Title: Drosophila melanogaster AIMP2 Probable aminoacyl tRNA synthase complex-interacting multifunctional protein 2

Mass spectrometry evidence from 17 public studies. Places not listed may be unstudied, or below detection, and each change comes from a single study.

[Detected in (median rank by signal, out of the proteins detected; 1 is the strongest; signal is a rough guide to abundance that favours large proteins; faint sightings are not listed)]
preblastoderm embryo extract [rank 360 of 2500 (1 study)]
S2R+ cells [rank 820 of 4200 (1 study)]
testis [rank 1100 of 5700 (1 study)]
embryo [rank 750 of 1600 (1 study)]
S2 cells (Drosophila melanogaster with Cricket paralysis virus) [rank 700 of 1400 (1 study)]
S2 cells [rank 700 of 1400 (1 study)]
prepupa [rank 1700 of 6900 (1 study)]
flight muscle [rank 1200 of 2200 (1 study)]
larva [rank 2000 of 5100 (2 studies, 1600 to 2400)]
midgut [rank 1500 of 2400 (1 study)]
head [rank 2500 of 5300 (3 studies, 2000 to 2600)]

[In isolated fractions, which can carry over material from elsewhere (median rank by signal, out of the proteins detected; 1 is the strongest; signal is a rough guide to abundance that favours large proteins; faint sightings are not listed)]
S2 cells, lipid droplets [rank 300 of 4100 (1 study)]
L2-4 cells, soluble nuclear extract [rank 590 of 3800 (1 study)]
L2-4 cells, chromatin [rank 740 of 3400 (1 study)]
L2-4 cells, cytoplasm [rank 760 of 3300 (1 study)]
L2-4 cells, membranes [rank 1000 of 3900 (1 study)]

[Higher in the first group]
P. entomophila infection (16 h) vs uninfected — dissected guts of adult female Drosophila melanogaster — 1.7x (n=5)

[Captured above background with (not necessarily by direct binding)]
cytosolic V5-TurboID vs lacZ without TurboID — NeutrAvidin pull-downs of biotinylated proteins from fat body of Drosophila melanogaster larvae 0 h after wing imaginal disc ablation — 2.7x (n=3)

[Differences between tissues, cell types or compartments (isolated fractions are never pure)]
jump muscle vs flight muscle — Drosophila melanogaster — 1.6x lower (n=2)